**Proteins co-purifying with GFP-tagged FERONIA from Silwet-treated Arabidopsis thaliana rosettes**

FERONIA is a plasma-membrane receptor kinase that binds RALF peptides with LLG co-receptors and regulates cell wall integrity, apoplastic pH and immune signalling. Here plants expressing GFP-tagged FERONIA were sprayed with the surfactant Silwet alone, the mock treatment for bacterial spray infection, before anti-GFP pull-downs from rosettes. Pull-downs from similarly treated plants expressing the plasma-membrane marker Lti6b-GFP are the control.

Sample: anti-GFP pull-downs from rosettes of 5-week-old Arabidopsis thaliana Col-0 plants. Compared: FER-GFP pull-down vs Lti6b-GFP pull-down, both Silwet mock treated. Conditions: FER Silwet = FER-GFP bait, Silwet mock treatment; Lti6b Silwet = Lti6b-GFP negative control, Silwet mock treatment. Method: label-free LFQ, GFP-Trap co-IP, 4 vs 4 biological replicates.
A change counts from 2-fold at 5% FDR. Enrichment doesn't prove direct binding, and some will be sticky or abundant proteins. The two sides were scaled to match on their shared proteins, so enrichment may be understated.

Of 1384 proteins compared, 38 were enriched.

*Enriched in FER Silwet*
Receptor-like protein kinase FERONIA (FER): 1700×, 4/4 agree; Glycerophosphodiester phosphodiesterase GDPDL3 (GDPDL3): 38×, 4/4 agree; ATPase 11, plasma membrane-type (AHA11): 6.1×, 4/4 agree; L-type lectin-domain containing receptor kinase IV.1 (LECRK41): 4.5×, 4/4 agree; Probable leucine-rich repeat receptor-like serine/threonine-protein kinase At3g14840 (LRR-RLK): 4×, 4/4 agree; ATPase 1, plasma membrane-type (AHA1): 3.5×, 4/4 agree; Cysteine-rich receptor-like protein kinase 10 (CRK10): 3.4×, 4/4 agree; ATPase 2, plasma membrane-type (AHA2): 3.3×, 4/4 agree; ABC transporter G family member 11 (ABCG11): 3.3×, 4/4 agree.
ABC transporter G family member 22 (ABCG22): 3.2×, 4/4 agree; Sugar transport protein 1 (STP1): 3.2×, 4/4 agree; Aquaporin PIP1-3 (PIP1-3): 3×, 4/4 agree; Probable aquaporin PIP2-6 (PIP2-6): 2.8×, 4/4 agree; Aquaporin PIP2-7 (PIP2-7): 2.8×, 4/4 agree; Aquaporin PIP1-2 (PIP1-2): 2.7×, 4/4 agree; Calcium-transporting ATPase 8, plasma membrane-type (ACA8): 2.5×, 4/4 agree; ABC transporter G family member 36 (ABCG36): 2.4×, 4/4 agree; Coatomer subunit alpha-1 (At1g62020): 2.3×, 4/4 agree.
IAN9-ASSOCIATED PROTEIN1 (AT1G18660): 2.2×, 4/4 agree; Mitochondrial pyruvate carrier 4 (MPC4): 2.2×, 4/4 agree; Aquaporin PIP2-1 (PIP2-1): 2.2×, 4/4 agree; Acetyl-CoA carboxylase 1 (ACC1): 2.2×, 4/4 agree; Large ribosomal subunit protein eL24z (RPL24A): 2.1×, 4/4 agree; ABC transporter B family member 21 (ABCB21): 2.1×, 4/4 agree; Coatomer subunit beta'-3 (At3g15980): 2.1×, 4/4 agree; Coatomer subunit alpha-2 (At2g21390): 2.1×, 4/4 agree; Tubulin beta-7 chain (TUBB7): 2.1×, 4/4 agree.
Protein EXORDIUM-like 2 (EXL2): 2×, 4/4 agree; Large ribosomal subunit protein bL19cy (At5g47190): 2×, 4/4 agree; Hyperosmolality-gated Ca2+ permeable channel 3.1 (OSCA3.1): 2×, 4/4 agree; Phosphoinositide phospholipase C 2 (PLC2): 2×, 4/4 agree.

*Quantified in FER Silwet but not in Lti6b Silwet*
Malectin-like domain-containing protein (At4g00300): 4/4 replicates; Heavy metal-associated isoprenylated plant protein 26 (HIPP26): 4/4 replicates; Calcium-dependent protein kinase 15 (CPK15/CPK21/CPK9): 4/4 replicates; Probable receptor-like protein kinase At5g38990 (At5g38990): 4/4 replicates; Probable methyltransferase PMT18 (At1g33170): 4/4 replicates; Coatomer subunit beta-2 (At4g31490): 4/4 replicates; Leucine-rich repeat receptor protein kinase HPCA1 (HPCA1): 4/4 replicates.

The plasma-membrane proton pumps AHA1, AHA2 and AHA11 all co-purify with FERONIA, together with aquaporins, ABCG transporters, the calcium pump ACA8 and receptor kinases such as CRK10 and HPCA1. Ribosomal and other abundant cytosolic proteins were slightly more carried over in the FERONIA pull-downs in this treatment, so weakly enriched soluble proteins should be read with caution.